Title: 5-formyltetrahydrofolate cyclo-ligase-like protein COG0212 (COG0212), Arabidopsis thaliana

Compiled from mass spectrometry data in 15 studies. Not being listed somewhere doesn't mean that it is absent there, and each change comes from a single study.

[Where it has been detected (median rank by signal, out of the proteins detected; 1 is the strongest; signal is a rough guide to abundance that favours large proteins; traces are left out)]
shoot; no. 1800 of 4800 (2 studies, 1400 to 2200)
rosette; no. 1600 of 3100 (2 studies, 1400 to 1700)
seedling; no. 2300 of 5800 (7 studies, 1700 to 3900)
whole plant; no. 3000 of 7500 (2 studies, 2300 to 3700)
leaf; no. 2300 of 3700 (1 study)

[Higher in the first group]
leaves of 28-day-old Arabidopsis thaliana plants; pNHP2 line vs wild type: 1.6x (n=3)

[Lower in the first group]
Arabidopsis thaliana plants; nitrogen starvation vs control with nitrogen, in atg5 knockout: 1.5x (n=4)
Arabidopsis thaliana plants; nitrogen starvation vs control with nitrogen, in atg7 knockout: 1.9x (n=4)